**Phloroglucinolcarboxylic acid**

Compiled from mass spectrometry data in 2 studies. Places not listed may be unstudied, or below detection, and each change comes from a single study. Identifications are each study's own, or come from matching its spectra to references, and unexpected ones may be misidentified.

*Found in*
• intestinal lumen (Homo sapiens) | 1 study
• stool (Homo sapiens) | 1 study
• urine (Homo sapiens) | 1 study